Title: Seipin domain-containing protein, putative (PF3D7_0102800) in Plasmodium falciparum [Q8I2B2]

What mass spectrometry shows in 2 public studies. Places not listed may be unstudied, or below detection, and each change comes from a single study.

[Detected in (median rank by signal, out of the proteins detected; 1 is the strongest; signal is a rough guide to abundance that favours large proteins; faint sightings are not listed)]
- cultured cells (Plasmodium falciparum with Homo sapiens) | no. 1400 of 2600 (1 study)
- gametocytes | no. 2000 of 4300 (1 study)
- cultured cells | no. 2500 of 4100 (1 study)